Bacillus subtilis yvyF – Uncharacterized protein YvyF

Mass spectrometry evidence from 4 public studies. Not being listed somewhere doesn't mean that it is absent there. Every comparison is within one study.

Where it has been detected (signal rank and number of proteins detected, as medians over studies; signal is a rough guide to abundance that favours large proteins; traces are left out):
- cultured cells  #1200 of 1900 (2 studies, 960 to 1400)
- pellicle biofilm  #1400 of 2500 (1 study)

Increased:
- transition phase vs late exponential phase, wild type — Bacillus subtilis 168 cells grown in LB — 1.6x (n=4)
- transition phase vs late exponential phase, (p)ppGpp0 mutant — Bacillus subtilis 168 cells grown in LB — 1.7x (n=4)

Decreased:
- 3% ethanol (60 min) vs untreated — Bacillus subtilis PY79 wild-type cells — 1.6x (n=3)
- 3% ethanol (60 min) vs untreated, in stressosome deletion strain — Bacillus subtilis PY79 cells with clean deletion of rsbRA-rsbS and all other stressosome components — 1.6x (n=3)
- 3% ethanol (60 min) vs untreated, in rsbRA/rsbS stop-codon strain — Bacillus subtilis PY79 cells with stop codons in rsbRA and rsbS and deletion of other stressosome components — quantified only in Stop untreated (n=3)
- ymcA deletion vs wild type, 60 min after shift to 54 °C — Bacillus subtilis cultures grown in LB medium at 37 °C — 4.1x (n=3)
- 20 h vs 8 h of biofilm growth — pellicle biofilm of Bacillus subtilis NCIB 3610 — 21x (n=3)
- 32 h vs 8 h of biofilm growth — pellicle biofilm of Bacillus subtilis NCIB 3610 — 12x (n=3)